Title: Steroid receptor RNA activator 1 (Sra1) in Mus musculus [Q80VJ2]

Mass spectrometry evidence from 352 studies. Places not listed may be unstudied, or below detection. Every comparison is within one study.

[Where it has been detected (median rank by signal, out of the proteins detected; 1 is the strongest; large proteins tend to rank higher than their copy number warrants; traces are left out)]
calvarial osteoblasts — no. 1100 of 4800 (1 study)
Paneth cells (Mus musculus with Salmonella enterica) — no. 1100 of 4600 (1 study)
mast cells — no. 1300 of 6600 (1 study)
Paneth cells — no. 1200 of 4600 (1 study)
Hepa 1-6 cells — no. 1400 of 6100 (2 studies, 980 to 1900)
pancreas — no. 1700 of 7400 (2 studies, 830 to 2500)
rectus femoris muscle — no. 1000 of 2700 (1 study)
pancreatic cancer organoids — no. 1400 of 5100 (1 study)
intestine — no. 1700 of 7600 (3 studies, 1700 to 3100)
skin fibroblasts — no. 1500 of 5400 (1 study)
gonadal adipose tissue — no. 1600 of 6400 (1 study)
large intestine — no. 1800 of 7300 (1 study)
cardiac endothelial cells — no. 1000 of 2100 (1 study)
CD8+ T cells — no. 1900 of 6700 (9 studies, middle half 1700 to 3300)
extensor digitorum longus muscle — no. 1300 of 3400 (2 studies, 960 to 1700)
quadriceps muscle — no. 1500 of 4000 (3 studies, 1400 to 1700)
Th2 cells — no. 2000 of 7200 (1 study)
GT1-7 cells — no. 1400 of 3700 (1 study)
blood myeloid cells — no. 1900 of 6000 (1 study)
renal proximal tubule cells — no. 1100 of 2000 (1 study)
T-cell blasts — no. 1600 of 4100 (1 study)
activated splenocytes — no. 1700 of 5000 (1 study)
cortical GFP-negative cells — no. 1700 of 4700 (1 study)
primary myoblasts — no. 2000 of 6000 (1 study)
retinal progenitor cells — no. 1800 of 4700 (1 study)
neural stem cells — no. 2000 of 6000 (2 studies, 1600 to 2400)
MPC3 cells — no. 1300 of 2500 (1 study)
flexor digitorum brevis muscle — no. 1100 of 1700 (1 study)
colon — no. 2300 of 7500 (5 studies, 1700 to 2700)
round spermatids — no. 2100 of 6100 (2 studies, 1800 to 2400)
heart — no. 1900 of 4600 (17 studies, middle half 1700 to 2700)
Hoxb8-derived macrophages — no. 2000 of 5100 (2 studies, 1600 to 2400)
pericytes — no. 2000 of 5000 (1 study)
muscle — no. 1700 of 3500 (1 study)
spleen T cells — no. 1600 of 3300 (1 study)
lens — no. 1600 of 3100 (2 studies, 1400 to 1700)
gastrocnemius muscle — no. 1800 of 3800 (4 studies, 1500 to 1800)
iKras PDAC cells — no. 2100 of 5100 (1 study)
ovary — no. 2500 of 6900 (2 studies, 2200 to 2800)
soleus muscle — no. 2100 of 4800 (5 studies, 1100 to 2600)
cultured microglia — no. 2500 of 7000 (1 study)
LLC cells — no. 2200 of 5500 (1 study)
primary hepatocytes — no. 2100 of 4900 (2 studies, 1500 to 2700)
left atrium — no. 2200 of 5300 (2 studies, 2100 to 2300)
T cells — no. 2500 of 6800 (2 studies, 1800 to 3300)
Pfa1 cells — no. 2000 of 4100 (1 study)
right atrium — no. 2300 of 5500 (2 studies, 2200 to 2400)
aorta — no. 2200 of 4800 (1 study)
mammary tumor cells — no. 1600 of 2700 (1 study)
cytotoxic T cells — no. 2500 of 6600 (5 studies, 2300 to 3100)
C2C12 myotubes — no. 1900 of 3600 (1 study)
spermatogonia — no. 2700 of 7300 (1 study)
Th17 cells — no. 2100 of 4600 (2 studies, 1400 to 2800)
spleen — no. 2700 of 7500 (9 studies, middle half 2500 to 4100)
spinal cord neural stem cells — no. 2300 of 5400 (1 study)
B16 cells — no. 2400 of 5600 (1 study)
visceral adipose tissue — no. 2500 of 6300 (2 studies, 1700 to 3400)
bone marrow monocytes — no. 2100 of 4100 (1 study)
AML cells — no. 2400 of 5600 (1 study)
small cell lung cancer cells — no. 2500 of 5700 (1 study)
liver — no. 2300 of 5200 (59 studies, middle half 1800 to 3000)
pancreatic epithelial cells — no. 2400 of 5400 (1 study)
sublingual gland — no. 2000 of 3900 (1 study)
reticulocytes — no. 1700 of 2700 (1 study)
stomach — no. 2900 of 7700 (3 studies, 2200 to 3800)
pancreatic beta cells — no. 1700 of 2700 (2 studies, 380 to 3100)
embryonic fibroblasts — no. 2700 of 6400 (18 studies, middle half 2200 to 3100)
CD4+ T cells — no. 2800 of 7100 (7 studies, 1900 to 4700)
skeletal muscle — no. 2100 of 3800 (9 studies, middle half 1800 to 2300)
heart left ventricle — no. 2200 of 4200 (1 study)
subcutaneous adipose tissue — no. 2700 of 6200 (2 studies, 2100 to 3300)
Pfa1 embryonic fibroblasts — no. 1800 of 2800 (1 study)
hepatoma cells — no. 3200 of 8600 (1 study)
AML12 cells — no. 2700 of 5800 (2 studies, 2500 to 2800)
subcutaneous white adipose tissue — no. 2800 of 6100 (3 studies, 1600 to 4100)
muscle-tendon junction — no. 2100 of 3400 (1 study)
glomerulus — no. 2800 of 6200 (2 studies, 2000 to 3600)
mIMCD-3 cells — no. 2500 of 5100 (2 studies, 2300 to 2700)
leukemia stem cells — no. 2800 of 6100 (2 studies, 2600 to 3000)
cortical astrocytes — no. 2900 of 6500 (1 study)
lung fibroblasts — no. 3000 of 7100 (1 study)
bone marrow-derived macrophages — no. 2800 of 6200 (5 studies, 2000 to 3200)
E0771 cells — no. 2800 of 6000 (1 study)
embryonic cerebral cortex — no. 2600 of 5300 (1 study)
pancreatic cancer cells — no. 3000 of 7100 (1 study)
immortalized bone marrow-derived macrophages — no. 2300 of 3900 (4 studies, 1900 to 2600)
naive CD4+ T cells — no. 2000 of 3100 (1 study)
NIH-3T3 cells — no. 2600 of 5300 (6 studies, 1900 to 4300)
bone marrow neutrophils — no. 2100 of 3400 (1 study)
cecum — no. 2400 of 4200 (1 study)
Ba/F3 cells — no. 2700 of 5300 (2 studies, 2200 to 3200)
right ventricle — no. 2600 of 5000 (2 studies, 2300 to 2800)
cortical neurons — no. 3100 of 7000 (2 studies, 2000 to 4100)
hippocampus — no. 3000 of 6600 (9 studies, middle half 2600 to 4000)
epididymal white adipose tissue — no. 2700 of 5500 (4 studies, 2000 to 3400)
pancreatic islets — no. 3200 of 7200 (4 studies, 2100 to 3400)
glomeruli — no. 3700 of 9700 (1 study)
N9 microglia — no. 3000 of 6300 (1 study)
diaphragm — no. 3000 of 6100 (1 study)
left ventricle — no. 2700 of 4900 (3 studies, 2500 to 2900)
small intestine — no. 3000 of 6000 (2 studies, 1600 to 4500)
embryo — no. 2900 of 5700 (1 study)
colon epithelial cells — no. 3200 of 6800 (3 studies, 2700 to 3600)
blastocyst — no. 2500 of 4200 (1 study)
spinal cord stem cell cultures — no. 3400 of 7700 (1 study)
corpus callosum — no. 2600 of 4500 (1 study)
activated B cells — no. 3500 of 7800 (2 studies, 3200 to 3700)
spermatocytes — no. 3300 of 7000 (1 study)
posterior presomitic mesoderm — no. 3400 of 7400 (1 study)
brown adipose tissue — no. 3600 of 7900 (1 study)
cerebral cortex — no. 3400 of 7000 (5 studies, 2700 to 6000)
hepatocytes — no. 3100 of 5800 (2 studies, 1100 to 5100)
lung — no. 3300 of 6500 (8 studies, middle half 3000 to 3300)
ML-1 cells — no. 3400 of 7000 (1 study)
testis — no. 3500 of 7200 (4 studies, 2600 to 5000)
CLU177 cells — no. 2700 of 4100 (1 study)
embryonic stem cells — no. 3000 of 5300 (17 studies, middle half 2400 to 3500)
thalamus — no. 3900 of 8800 (1 study)
retina — no. 3500 of 6800 (2 studies, 3300 to 3700)
submandibular gland — no. 2600 of 3900 (1 study)
neuroblastoma tumor — no. 3800 of 8200 (2 studies, 1800 to 5800)
bone marrow — no. 3700 of 7600 (2 studies, 2100 to 5300)
somites — no. 3700 of 7500 (1 study)
BV-2 cells — no. 3400 of 6200 (3 studies, 3400 to 4200)
preMegE bone marrow progenitors — no. 2800 of 4200 (1 study)
hematopoietic progenitor cells — no. 3500 of 6600 (1 study)
MutuDC cells — no. 3500 of 6400 (1 study)
brain — no. 3700 of 7200 (12 studies, middle half 3400 to 4500)
gastruloids — no. 3200 of 5000 (1 study)
CGR8 cells — no. 3500 of 6000 (1 study)
Hoxb8 progenitor cells — no. 3100 of 4800 (1 study)
MH22a cells — no. 3600 of 6300 (1 study)
kidney tubules — no. 3500 of 6100 (2 studies, 3100 to 4000)
anterior presomitic mesoderm — no. 4000 of 7500 (1 study)
Neuro-2a cells — no. 3900 of 7200 (2 studies, 2800 to 5000)
blood progenitor cells — no. 4200 of 8300 (1 study)
gonadal white adipocytes — no. 4100 of 7600 (1 study)
kidney — no. 3900 of 6800 (9 studies, middle half 2600 to 4100)
cerebellum — no. 3800 of 6500 (4 studies, 3500 to 4100)
MIN6 cells — no. 4300 of 8300 (1 study)
cancer-associated fibroblasts — no. 3500 of 5500 (1 study)
lung tumor — no. 3600 of 5500 (1 study)
fibroblasts — no. 4300 of 7900 (1 study)
striatum — no. 4000 of 6700 (4 studies, 2900 to 5200)
liver sinusoidal endothelial cells — no. 4000 of 6500 (1 study)
spleen B cells — no. 3800 of 5900 (2 studies, 3400 to 4200)
B cells — no. 4100 of 6800 (2 studies, 3800 to 4400)
prefrontal cortex — no. 4000 of 6400 (1 study)
pluripotent stem cells — no. 4200 of 7000 (1 study)
podocytes — no. 4400 of 7400 (1 study)
microglia — no. 4600 of 8300 (2 studies, 4300 to 5000)
colon epithelium (Mus musculus with Citrobacter rodentium) — no. 4100 of 6300 (1 study)
embryo head — no. 4400 of 7400 (1 study)
LM3 cells — no. 3900 of 5800 (1 study)
peritoneal macrophages — no. 4300 of 6800 (1 study)
sciatic nerve — no. 4500 of 7200 (3 studies, 2600 to 4900)
femur — no. 4300 of 6200 (1 study)
lymph node T cells — no. 4500 of 7000 (1 study)
B16-F10 cells — no. 4700 of 7400 (1 study)
pelvis — no. 4300 of 6100 (1 study)
bone marrow inflammatory monocytes — no. 4500 of 6700 (1 study)
cortex — no. 4500 of 6700 (1 study)
thymus — no. 5000 of 7800 (3 studies, 1900 to 5000)
spinal cord macrophages — no. 5400 of 8400 (1 study)

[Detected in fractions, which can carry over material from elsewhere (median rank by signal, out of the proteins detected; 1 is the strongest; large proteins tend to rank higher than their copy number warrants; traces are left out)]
pluripotent stem cells, chromatin — no. 1100 of 5600 (1 study)
bone marrow, cytoplasm — no. 2100 of 7300 (1 study)

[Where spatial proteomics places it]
cytoplasm — liver

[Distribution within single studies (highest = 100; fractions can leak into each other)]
cultured microglia 100, BV-2 cells 45, microglia 23
liver 100, kidney 60, brain 45
skeletal muscle 100, heart 47, liver 43, brain 41, down to lung 16
fractions of neural stem cells: cytosol 100, whole 67, nucleus 9

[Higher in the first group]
anti-CD40 (40 h) vs naive — B cells purified from lymph nodes of adult C57BL/6 mice — 1.5-fold (n=3)
anti-CD40 + IL-4 (40 h) vs naive — B cells purified from lymph nodes of adult C57BL/6 mice — 2.3-fold (n=3)
anti-IgM (40 h) vs naive — B cells purified from lymph nodes of adult C57BL/6 mice — 1.8-fold (n=3)
anti-IgM + anti-CD40 (40 h) vs naive — B cells purified from lymph nodes of adult C57BL/6 mice — 2.1-fold (n=3); this study has 2 more such comparisons
sorafenib vs DMSO — C2C12 mouse myotubes — 1.9-fold (n=3)
epiblast-like cells (48 h differentiation) vs naive embryonic stem cells, both wild type — epiblast-like cells differentiated for 48 h from mouse J1 embryonic stem cells vs naive mouse J1 embryonic stem cells cultured in 2i/LIF — 1.8-fold (n=3)
heterozygous Chchd10 mutant knock-in vs wild type — heart tissue of mice — 1.3-fold (n=4)
LPS (24 h) vs untreated, in MARCKS knockout cells — immortalized mouse macrophages with CRISPR MARCKS knockout — 1.7-fold (n=3)
wild-type Citrobacter rodentium infection vs uninfected — intestinal epithelial cells isolated from the colon of mice — 1.3-fold (n=2)
4 weeks vs 1 week of age — kidney of C57BL/6J mice — 1.5-fold (n=10)
ethanol vs untreated, in wild-type cells — mouse kidney medullary (KM) cells — quantified only in WT EtOH (n=3)
high-fat diet vs normal chow diet — liver of adult male C57BL/6J mice — 1.6-fold (n=2)
Neisseria OMVs (50 µg/mL, 24 h) vs PBS — mouse macrophages in culture — 1.9-fold (n=3)
lean-mouse adipocyte EVs (ultracentrifugation) vs vehicle — SILAC heavy-labelled mouse MIN6 insulinoma cells — 1.8-fold (n=4)
valinomycin vs vehicle — mouse NIH-3T3 fibroblasts — 2.2-fold (n=3)
chronic hypoxia vs standard chow diet (normoxia) — right ventricle of adult mice — 1.6-fold (n=4)

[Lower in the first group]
mTOR inhibitor (5 days) vs normal E4.5 — single pre-implantation mouse embryos — quantified only in E4.5 normal (n=4)
wild-type C. rodentium-attached cells (6 dpi) vs uninfected — EpCAM+ colonic epithelial cells sorted from distal colon of C57BL/6 mice — 2.1-fold (n=3)
CRM12 C. rodentium-attached cells (6 dpi) vs uninfected — EpCAM+ colonic epithelial cells sorted from distal colon of C57BL/6 mice — 2-fold (n=3)
C. rodentium-attached vs non-attached cells, wild-type infection at 6 dpi — EpCAM+ colonic epithelial cells sorted from distal colon of C57BL/6 mice — 1.8-fold (n=3)
C. rodentium-attached vs non-attached cells, CRM12 infection at 6 dpi — EpCAM+ colonic epithelial cells sorted from distal colon of C57BL/6 mice — 1.8-fold (n=3)
CYLD-deficient vs wild-type, day 3 of reprogramming — mouse embryonic fibroblasts and early iPSC colonies during reprogramming with Yamanaka factors — 2.2-fold (n=3)
CYLD-deficient vs wild-type, day 4 of reprogramming — mouse embryonic fibroblasts and early iPSC colonies during reprogramming with Yamanaka factors — 3.5-fold (n=3)
COX10 knockout vs wild type — gastrocnemius muscle of adult male mice — 2.4-fold (n=3)
120 h vs 0 h — mouse embryonic stem cell-derived gastruloids — 1.5-fold (n=3)
osmotic stress (sucrose 450 mosm/L, 24 h) vs control medium, both mock transfected — mouse embryonic fibroblast (MEF) cells — 2.6-fold (n=5)
osmotic stress (sucrose 450 mosm/L, 24 h) vs control medium, both Bpgm knockdown — mouse embryonic fibroblast (MEF) cells — 1.5-fold (n=5)
valinomycin with oleic acid vs valinomycin alone — mouse NIH-3T3 fibroblasts — 1.6-fold (n=3)
postnatal day 15 vs day 10 — oocytes isolated from mouse ovaries — 2.8-fold (n=6)
24 h 2D culture of primary hepatocytes vs whole liver — primary hepatocytes isolated from liver of adult male C57BL/6NTac mice and 2D-cultured vs liver of adult male C57BL/6NTac mice — 1.9-fold (n=8)
treated vs untreated — proximal colon of mice — 1.5-fold (n=8)
dietary restriction vs ad libitum feeding — small intestinal crypts of young mice — 2.9-fold (n=4)

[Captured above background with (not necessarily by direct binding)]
Anxa1-Cre APEX2 pull-down vs Cre-negative control, Lrrk2 G2019S vehicle — streptavidin pull-downs of APEX2-biotinylated proteins from the striatum of adult mice with Anxa1-Cre-targeted dopamine axons — 8.2-fold (n=3)

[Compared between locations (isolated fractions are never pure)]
GFP-positive interneurons vs GFP-negative cells, both sham — Mus musculus — 5.8-fold lower (n=6)
distal vs proximal colon epithelium — Mus musculus — 1.5-fold lower (n=4)
kidney vs brain — Mus musculus — 1.3-fold higher (n=2)
left atrium vs left ventricle — heart tissue of mice — 1.6-fold higher (n=3)
liver vs brain — Mus musculus — 2.2-fold higher (n=2)
nucleus vs whole cell input — mouse neural stem cells — 7.2-fold lower (n=4)
nucleus vs cytosol — mouse neural stem cells — 11-fold lower (n=4)
thymus vs spleen — Mus musculus — 1.7-fold higher (n=3)

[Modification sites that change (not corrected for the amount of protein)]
S48 phosphorylation (Q80VJ2): BCNU and auranofin (2 h) vs untreated, both without insulin — 3T3-L1 adipocytes differentiated in culture from fibroblasts — 1.7-fold lower (n=4)
S48 phosphorylation (Q80VJ2): BCNU and auranofin (2 h) vs untreated, both stimulated with insulin — 3T3-L1 adipocytes differentiated in culture from fibroblasts — 1.8-fold lower (n=4)
S48 phosphorylation (Q80VJ2): JAK2 V617F vs wild-type JAK2, both untreated — mouse Ba/F3 pro-B cells expressing JAK2 — 2.2-fold lower (n=4)
T199 phosphorylation (Q80VJ2): pilocarpine-induced status epilepticus vs mock treatment, both 4 h after, diazepam given to both — hippocampus of adult male C57BL/6N mice — 1.7-fold higher (n=4)
T199 phosphorylation (Q80VJ2): pilocarpine-induced status epilepticus vs mock treatment, both 24 h after, diazepam given to both — hippocampus of adult male C57BL/6N mice — 2-fold higher (n=4)